## Proteins in whole-cell extracts of attack-phase Bdellovibrio bacteriovorus [1-361 of 1445]

Bdellovibrio bacteriovorus is a small predatory bacterium that invades and consumes other Gram-negative bacteria; the free-swimming attack phase hunts for prey and keeps its chromosome highly compacted. Total protein was extracted from unfractionated attack-phase cells grown on Escherichia coli prey. The study asked how abundant the bacterium's histone-fold protein Bd0055 is compared with the rest of the proteome.

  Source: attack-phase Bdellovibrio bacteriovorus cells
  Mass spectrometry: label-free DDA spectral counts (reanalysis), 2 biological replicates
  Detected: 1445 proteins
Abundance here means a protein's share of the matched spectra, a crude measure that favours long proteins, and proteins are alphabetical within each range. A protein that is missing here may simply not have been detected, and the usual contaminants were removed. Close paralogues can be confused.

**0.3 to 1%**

| Gene | Protein |
| --- | --- |
| atpD | ATP synthase subunit beta |
| B9G79_01070 | Isocitrate dehydrogenase |
| B9G79_05435 | Aconitate hydratase A |
| B9G79_05650 | oxoglutarate dehydrogenase (succinyl-transferring) |
| B9G79_06270 | Copper-containing nitrite reductase |
| B9G79_06445 | Peptidyl-prolyl cis-trans isomerase |
| B9G79_06715 | Citrate synthase |
| B9G79_06770 | 2-methylcitrate dehydratase |
| B9G79_08260 | Acyl-coenzyme A dehydrogenase |
| B9G79_09875 | enoyl-CoA hydratase |
| B9G79_10835 | Molybdopterin oxidoreductase |
| B9G79_11600 | diguanylate cyclase |
| B9G79_12140 | DM2 domain-containing protein |
| B9G79_12515 | L-glutamate gamma-semialdehyde dehydrogenase |
| B9G79_13300 | Small ribosomal subunit protein bS1 |
| B9G79_13740 | Tail-specific protease |
| B9G79_14560 | Thiol:disulfide interchange protein |
| B9G79_14600 | Dihydrolipoamide acetyltransferase component of pyruvate dehydrogenase complex |
| B9G79_16325 | Pyruvate dehydrogenase E1 component |
| B9G79_16565 | Peptide ABC transporter substrate-binding protein |
| B9G79_17180 | Serine protein kinase |
| clpX | ATP-dependent Clp protease ATP-binding subunit ClpX |
| fliC1 | Flagellin |
| fliC5 | Flagellin |
| fusA | Elongation factor G |
| infB | Translation initiation factor IF-2 |
| lon | Lon protease |
| rpoB | DNA-directed RNA polymerase subunit beta |
| rpoC | DNA-directed RNA polymerase subunit beta' |
| tuf | Elongation factor Tu |

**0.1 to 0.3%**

| Gene | Protein |
| --- | --- |
| adk | Adenylate kinase |
| ahcY | Adenosylhomocysteinase |
| asnS | Asparagine--tRNA ligase |
| atpA | ATP synthase subunit alpha |
| atpF | ATP synthase subunit b |
| AZI86_06880 | Transcription factor CBF/NF-Y/archaeal histone domain-containing protein |
| B9G79_00050 | Electron transfer flavoprotein subunit beta |
| B9G79_00055 | Electron transfer flavoprotein subunit alpha |
| B9G79_00065 | peptidylprolyl isomerase |
| B9G79_00085 | Phosphomannomutase |
| B9G79_00140 | Beta sliding clamp |
| B9G79_00370 | Penicillin-binding protein activator |
| B9G79_00425 | Acetyl-CoA carboxylase biotin carboxylase subunit |
| B9G79_00430 | Propionyl-CoA carboxylase beta chain |
| B9G79_00445 | thymidine phosphorylase |
| B9G79_00645 | Organic solvent ABC transporter substrate-binding protein |
| B9G79_00685 | Cystathionine gamma-synthase |
| B9G79_01500 | Superoxide dismutase |
| B9G79_01620 | Methylcrotonoyl-CoA carboxylase |
| B9G79_01750 | 5'-nucleotidase |
| B9G79_01780 | 4-hydroxyphenylpyruvate dioxygenase |
| B9G79_01835 | Hemerythrin-like domain-containing protein |
| B9G79_01900 | Molecular chaperone DnaK |
| B9G79_02005 | Aldo/keto reductase |
| B9G79_02120 | Transketolase |
| B9G79_02145 | histidine kinase |
| B9G79_02165 | Transcriptional regulator |
| B9G79_02180 | ATP-dependent RNA helicase |
| B9G79_02220 | Coproporphyrinogen-III oxidase |
| B9G79_02450 | Flagellar M-ring protein |
| B9G79_02495 | Flagellar hook protein FlgE |
| B9G79_02545 | Ethanolamine utilization protein EutJ |
| B9G79_02685 | Alginate export domain-containing protein |
| B9G79_03090 | Pseudouridylate synthase |
| B9G79_03130 | Flagellar motor stator protein MotA |
| B9G79_03475 | Aconitate hydratase |
| B9G79_03490 | Oligopeptidase B |
| B9G79_03510 | Peptidase M3 |
| B9G79_03615 | Phosphoenolpyruvate synthase |
| B9G79_03625 | AMP-ligase |
| B9G79_03640 | Protein kinase domain-containing protein |
| B9G79_03680 | Exonuclease |
| B9G79_03685 | DNA 3'-5' helicase |
| B9G79_03770 | Organic solvent ABC transporter substrate-binding protein |
| B9G79_03775 | Uncharacterized protein |
| B9G79_03850 | Transcriptional regulator |
| B9G79_03905 | Chemotaxis protein |
| B9G79_03935 | NADH-quinone oxidoreductase subunit C |
| B9G79_03945 | NADH-quinone oxidoreductase subunit F |
| B9G79_03950 | NADH dehydrogenase subunit |
| B9G79_04000 | Uncharacterized protein |
| B9G79_04065 | Outer membrane protein |
| B9G79_04070 | Transporter |
| B9G79_04545 | TIGR03545 family protein |
| B9G79_04565 | mannose-1-phosphate guanylyltransferase |
| B9G79_04805 | FAD-binding oxidoreductase |
| B9G79_04845 | Cyclic nucleotide-binding domain-containing protein |
| B9G79_04915 | DNA topoisomerase (ATP-hydrolyzing) |
| B9G79_05090 | Chemotaxis protein |
| B9G79_05350 | Probable periplasmic serine endoprotease DegP-like |
| B9G79_05365 | ATPase |
| B9G79_05480 | Outer membrane protein |
| B9G79_05505 | Probable nicotinate-nucleotide pyrophosphorylase [carboxylating] |
| B9G79_05545 | Histidine ammonia-lyase |
| B9G79_05640 | Dihydrolipoyl dehydrogenase |
| B9G79_05645 | Dihydrolipoyllysine-residue succinyltransferase component of 2-oxoglutarate dehydrogenase complex |
| B9G79_05660 | Uncharacterized protein |
| B9G79_05675 | EF-hand domain-containing protein |
| B9G79_05850 | Dihydroorotase |
| B9G79_06095 | FecR protein domain-containing protein |
| B9G79_06100 | Serine/threonine protein phosphatase |
| B9G79_06255 | cytochrome-c oxidase |
| B9G79_06505 | Aminopeptidase |
| B9G79_06530 | Magnesium transporter MgtE |
| B9G79_06635 | Aminopeptidase N |
| B9G79_06675 | Dipeptidyl anminopeptidase |
| B9G79_06680 | Alkyl hydroperoxide reductase subunit F |
| B9G79_06685 | Alkyl hydroperoxide reductase C |
| B9G79_06765 | Methylisocitrate lyase |
| B9G79_06835 | UVB-resistance protein |
| B9G79_06840 | Asparaginase |
| B9G79_06870 | Alanine dehydrogenase |
| B9G79_06925 | Thioredoxin |
| B9G79_06935 | Uncharacterized protein |
| B9G79_06940 | Iron-containing redox enzyme family protein |
| B9G79_06960 | Penicillin-binding protein 2 |
| B9G79_06975 | PpiC domain-containing protein |
| B9G79_07030 | UvrABC system protein A |
| B9G79_07050 | Uncharacterized protein |
| B9G79_07120 | 2-oxoadipate dioxygenase/decarboxylase |
| B9G79_07175 | Superoxide dismutase |
| B9G79_07185 | FecR protein domain-containing protein |
| B9G79_07195 | Uncharacterized protein |
| B9G79_07200 | Response regulator |
| B9G79_07425 | Endonuclease/exonuclease/phosphatase domain-containing protein |
| B9G79_07445 | Uncharacterized protein |
| B9G79_07475 | Deoxyhypusine synthase |
| B9G79_07520 | fructose-bisphosphate aldolase |
| B9G79_07580 | HD family phosphohydrolase |
| B9G79_07685 | Band 7 domain-containing protein |
| B9G79_08060 | CusA/CzcA family heavy metal efflux RND transporter |
| B9G79_08215 | ABC transporter substrate-binding protein |
| B9G79_08350 | TetR family transcriptional regulator |
| B9G79_08370 | Fumarate hydratase class I |
| B9G79_08650 | Pyruvate kinase |
| B9G79_08655 | Porin |
| B9G79_08660 | Succinyl-CoA--3-ketoacid-CoA transferase |
| B9G79_08670 | Acetyl-CoA acetyltransferase |
| B9G79_08785 | Acetyl-CoA acetyltransferase |
| B9G79_08850 | Uncharacterized protein |
| B9G79_08875 | Biopolymer transporter Tol |
| B9G79_08965 | Leucine dehydrogenase |
| B9G79_09045 | 3-oxoacyl-[acyl-carrier-protein] reductase |
| B9G79_09075 | Uncharacterized protein |
| B9G79_09095 | YCE I like family protein |
| B9G79_09220 | Short/branched chain specific acyl-CoA dehydrogenase, mitochondrial |
| B9G79_09325 | UDP-N-acetylmuramate:L-alanyl-gamma-D-glutamyl-meso-diaminopimelate ligase |
| B9G79_09355 | Outer membrane protein beta-barrel domain-containing protein |
| B9G79_09740 | dTDP-glucose 4,6-dehydratase |
| B9G79_09880 | Acetyl-CoA acyltransferase |
| B9G79_09885 | NADP-dependent malic enzyme |
| B9G79_09925 | Response regulator |
| B9G79_09930 | Chemotaxis protein CheX |
| B9G79_10295 | Transporter |
| B9G79_10430 | cysteine synthase |
| B9G79_10575 | Uncharacterized protein |
| B9G79_10845 | Cytochrome C biogenesis protein |
| B9G79_10885 | Type II secretion system protein GspD |
| B9G79_10890 | protein-secreting ATPase |
| B9G79_11015 | GTP pyrophosphokinase |
| B9G79_11270 | Bacterioferritin |
| B9G79_11275 | Fis family transcriptional regulator |
| B9G79_11295 | Type IV-A pilus assembly ATPase PilB |
| B9G79_11365 | Outer membrane protein |
| B9G79_11370 | Outer membrane protein assembly factor BamA |
| B9G79_11430 | Adventurous gliding motility protein U |
| B9G79_11535 | Uncharacterized protein |
| B9G79_11670 | Uncharacterized protein |
| B9G79_11775 | RNA-binding protein |
| B9G79_12350 | Lytic murein transglycosylase |
| B9G79_12495 | PLD phosphodiesterase domain-containing protein |
| B9G79_12555 | DNA binding HTH domain-containing protein |
| B9G79_12630 | ABC transporter ATP-binding protein |
| B9G79_12725 | LemA family protein |
| B9G79_12750 | Isovaleryl-CoA dehydrogenase |
| B9G79_12765 | 30S ribosomal protein S1 |
| B9G79_12885 | Microtubule-binding protein |
| B9G79_12915 | Uncharacterized protein |
| B9G79_12955 | Pyruvate, phosphate dikinase |
| B9G79_13235 | LysR family transcriptional regulator |
| B9G79_13245 | Peptidase M16 |
| B9G79_13250 | Peptidase M16 |
| B9G79_13350 | Threonine ammonia-lyase |
| B9G79_13380 | Glyceraldehyde-3-phosphate dehydrogenase |
| B9G79_13525 | Phosphate-specific transport system accessory protein PhoU |
| B9G79_13730 | 3-methyl-2-oxobutanoate dehydrogenase (2-methylpropanoyl-transferring) |
| B9G79_13765 | Peptidase |
| B9G79_13770 | Zn-dependent protease |
| B9G79_13785 | RNA-binding transcriptional accessory protein |
| B9G79_13825 | Electron transfer flavoprotein-ubiquinone oxidoreductase |
| B9G79_14110 | Flagellar motor switch protein FliG C-terminal domain-containing protein |
| B9G79_14180 | Fimbrial assembly protein |
| B9G79_14230 | Uncharacterized protein |
| B9G79_14300 | RNA polymerase sigma-54 factor |
| B9G79_14325 | Adventurous gliding motility protein R |
| B9G79_14330 | FHA domain-containing protein |
| B9G79_14345 | Adventurous gliding motility protein U |
| B9G79_14350 | Tetratricopeptide repeat protein |
| B9G79_14605 | Dihydrolipoyl dehydrogenase |
| B9G79_14665 | Phosphate starvation-inducible protein PhoH |
| B9G79_14755 | diguanylate cyclase |
| B9G79_14760 | Glucose-6-phosphate isomerase |
| B9G79_14770 | Uncharacterized protein |
| B9G79_14870 | Glutamate dehydrogenase |
| B9G79_15575 | Citrate synthase |
| B9G79_15850 | Uncharacterized protein |
| B9G79_15955 | FHA domain-containing protein |
| B9G79_16030 | Porin |
| B9G79_16175 | Major outer membrane protein |
| B9G79_16185 | Porin |
| B9G79_16270 | Hydrolase |
| B9G79_16285 | Beta-ketoadipyl CoA thiolase |
| B9G79_16500 | Response regulator |
| B9G79_16570 | Arginase |
| B9G79_16620 | RNA-binding protein |
| B9G79_16855 | Outer membrane protein beta-barrel domain-containing protein |
| B9G79_16890 | Cytochrome c oxidase subunit 2 |
| B9G79_16980 | Glutamine synthetase |
| B9G79_17160 | DNA-binding response regulator |
| B9G79_17170 | SpoVR family protein |
| B9G79_17175 | Stress response protein |
| B9G79_17195 | Uncharacterized protein |
| B9G79_17215 | Penicillin-binding protein activator LpoB |
| B9G79_17310 | Xaa-Pro aminopeptidase |
| B9G79_17415 | Translocation protein TolB |
| B9G79_17425 | Peptidyl-prolyl cis-trans isomerase |
| B9G79_17490 | Chromosome partition protein Smc |
| B9G79_17495 | Penicillin-binding protein 1A |
| B9G79_17500 | UvrABC system protein A |
| B9G79_17515 | Nitrogen fixation protein NifA |
| B9G79_17525 | Aminoglycoside phosphotransferase domain-containing protein |
| B9G79_17635 | N-succinylglutamate 5-semialdehyde dehydrogenase |
| B9G79_17640 | Arginine N-succinyltransferase |
| B9G79_17650 | Acetylornithine aminotransferase |
| B9G79_17715 | Pilus assembly protein |
| B9G79_17720 | Pilus assembly protein TadA |
| B9G79_17870 | Uncharacterized protein |
| B9G79_17925 | LysM domain-containing protein |
| bipA | Large ribosomal subunit assembly factor BipA |
| dnaK | Chaperone protein DnaK |
| ettA | Energy-dependent translational throttle protein EttA |
| fliC2 | Flagellin |
| fliC3 | Flagellin |
| gcvP | Glycine dehydrogenase (decarboxylating) |
| gcvT | Aminomethyltransferase |
| glmS | Glutamine--fructose-6-phosphate aminotransferase [isomerizing] |
| glnS | Glutamine--tRNA ligase |
| groEL | Chaperonin GroEL |
| guaA | GMP synthase [glutamine-hydrolyzing] |
| guaB | Inosine-5'-monophosphate dehydrogenase |
| gyrA | DNA gyrase subunit A |
| gyrB | DNA gyrase subunit B |
| hydA | beta-N-acetylhexosaminidase |
| icmF | Fused isobutyryl-CoA mutase |
| infC | Translation initiation factor IF-3 |
| mcpA | Methyl-accepting chemotaxis protein |
| mcpB | McpB |
| mdh | Malate dehydrogenase |
| mreB | Cell shape-determining protein MreB |
| murD | UDP-N-acetylmuramoylalanine--D-glutamate ligase |
| nusA | Transcription termination/antitermination protein NusA |
| pfkA | ATP-dependent 6-phosphofructokinase |
| pgk | Phosphoglycerate kinase |
| pilA | Type IV fimbrial subunit |
| pilT | PilT |
| pnp | Polyribonucleotide nucleotidyltransferase |
| polA | DNA polymerase I |
| rho | Transcription termination factor Rho |
| rhs family | Uncharacterized protein rhs family |
| rplB | Large ribosomal subunit protein uL2 |
| rplE | Large ribosomal subunit protein uL5 |
| rplJ | Large ribosomal subunit protein uL10 |
| rplK | Large ribosomal subunit protein uL11 |
| rplL | Large ribosomal subunit protein bL12 |
| rpoA | DNA-directed RNA polymerase subunit alpha |
| rpsB | Small ribosomal subunit protein uS2 |
| rpsG | Small ribosomal subunit protein uS7 |
| rpsJ | Small ribosomal subunit protein uS10 |
| sdhA | succinate dehydrogenase |
| secA | Protein translocase subunit SecA |
| selD | Selenide, water dikinase |
| serS | Serine--tRNA ligase |
| sigA | RNA polymerase sigma factor SigA |
| sucC | Succinate--CoA ligase |
| sucD | Succinate--CoA ligase |
| tig | Trigger factor |
| topA | DNA topoisomerase 1 |
| tyrS | Tyrosine--tRNA ligase |
| ychF | Ribosome-binding ATPase YchF |

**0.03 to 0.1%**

| Gene | Protein name |
| --- | --- |
| alaS | Alanine--tRNA ligase |
| atpC | ATP synthase epsilon chain |
| atpG | ATP synthase gamma chain |
| B9G79_00170 | R3H domain-containing protein |
| B9G79_00440 | Purine nucleoside phosphorylase |
| B9G79_00465 | Ribonuclease G |
| B9G79_01530 | Fibronectin type-III domain-containing protein |
| B9G79_01555 | PLD phosphodiesterase domain-containing protein |
| B9G79_01630 | Pyruvate carboxylase subunit A |
| B9G79_02085 | Hydrolase |
| B9G79_02160 | Prolyl oligopeptidase |
| B9G79_02225 | Uroporphyrinogen decarboxylase |
| B9G79_02255 | Delta-aminolevulinic acid dehydratase |
| B9G79_02455 | Flagellar motor switch protein FliG |
| B9G79_02585 | Cyclic nucleotide-binding domain-containing protein |
| B9G79_02770 | SPOR domain-containing protein |
| B9G79_03425 | Homogentisate 1,2-dioxygenase |
| B9G79_03730 | Lipoprotein |
| B9G79_04180 | Fis family transcriptional regulator |
| B9G79_04790 | Transcriptional regulator |
| B9G79_05105 | CheW-like domain-containing protein |
| B9G79_05555 | Myristoyl transferase |
| B9G79_07595 | ATP-dependent DNA helicase RecG |
| B9G79_07925 | Pyridoxal phosphate-dependent aminotransferase |
| B9G79_08115 | Uncharacterized protein |
| B9G79_08345 | 2-nitropropane dioxygenase |
| B9G79_08960 | Tetratricopeptide repeat-like domain-containing protein |
| B9G79_09230 | Signal transduction protein |
| B9G79_09235 | Uncharacterized protein |
| B9G79_09340 | Adenylosuccinate lyase |
| B9G79_09395 | Uncharacterized protein |
| B9G79_09725 | Chemotaxis protein |
| B9G79_09730 | dTDP-4-amino-4,6-dideoxygalactose transaminase |
| B9G79_09810 | Enoyl-CoA hydratase |
| B9G79_10045 | NolG efflux transporter |
| B9G79_10200 | Reactive intermediate/imine deaminase |
| B9G79_10815 | Molybdopterin oxidoreductase |
| B9G79_10825 | Iron ABC transporter |
| B9G79_10940 | Pilus assembly protein PilM |
| B9G79_13625 | ABC transporter ATP-binding protein |
| B9G79_14255 | Signal peptidase I |
| B9G79_14340 | Adventurous gliding motility protein T |
| B9G79_14540 | Pilus assembly protein |
| B9G79_15300 | VWFA domain-containing protein |
| B9G79_15805 | Tryptophan--tRNA ligase |
| B9G79_15965 | FHA domain-containing protein |
| B9G79_16530 | diguanylate cyclase |
| B9G79_16845 | Superoxide dismutase |
| B9G79_16850 | 2-keto-4-pentenoate hydratase |
| B9G79_16945 | Outer membrane protein assembly factor BamE domain-containing protein |
| B9G79_17455 | Peptidase S41 |
| B9G79_17535 | DUF1343 domain-containing protein |
| cheB | Protein-glutamate methylesterase/protein-glutamine glutaminase |
| cpab | Pilus assembling protein |
| fabH | Beta-ketoacyl-[acyl-carrier-protein] synthase III |
| ffh | Signal recognition particle protein |
| glyA | Serine hydroxymethyltransferase |
| hutU | Urocanate hydratase |
| kdsA | 2-dehydro-3-deoxyphosphooctonate aldolase |
| ligA | DNA ligase |
| metK | S-adenosylmethionine synthase |
| murC | UDP-N-acetylmuramate--L-alanine ligase |
| pepA | Probable cytosol aminopeptidase |
| pheT | Phenylalanine--tRNA ligase beta subunit |
| prfC | Peptide chain release factor 3 |
| rnr | Ribonuclease R |
| rplC | Large ribosomal subunit protein uL3 |
| rplD | Large ribosomal subunit protein uL4 |
| rpsF | Small ribosomal subunit protein bS6 |
| secD | Protein translocase subunit SecD |
| thrS | Threonine--tRNA ligase |
| top6B | Type 2 DNA topoisomerase 6 subunit B |

Translation factors (EF-Tu, EF-G, IF-2), RNA polymerase β and β' subunits, ATP synthase and citric acid cycle enzymes lead the list, alongside two flagellins that reflect the motile attack-phase cell. Because values are spectral counts, large proteins are favoured and small ones such as histone-fold or other DNA-binding proteins may rank lower than their molar abundance.